Caenorhabditis elegans nduf-2.2 – Complex I-49kD

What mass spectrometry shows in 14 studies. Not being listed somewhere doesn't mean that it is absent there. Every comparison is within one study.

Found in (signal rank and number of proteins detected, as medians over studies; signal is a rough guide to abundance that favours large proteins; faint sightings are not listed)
• intestine [rank 540 of 1800 (1 study)]
• gonad [rank 920 of 2500 (1 study)]
• whole animal [rank 2000 of 5000 (3 studies, 2000 to 2200)]
• whole organism [rank 2000 of 4100 (6 studies, 810 to 3100)]
• whole body [rank 2400 of 5100 (3 studies, 1500 to 3100)]

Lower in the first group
• added Sip1 vs no added chaperone [insoluble fraction of lysate from non-synchronized hsp-17 deletion Caenorhabditis elegans heated at 37 °C]: 2.1-fold (n=4)
• daf-2(e1370) vs wild type, both at day 15 of adulthood [whole adult C. elegans worms]: 6.9-fold (n=4)
• tif-1A RNAi vs control RNAi at adult day 12 [whole adult Caenorhabditis elegans worms fed E. coli HT115]: 1.5-fold (n=5)

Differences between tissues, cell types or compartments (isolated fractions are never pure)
• gonad vs intestine, tissue pooled from five worms [Caenorhabditis elegans]: 12-fold higher (n=4)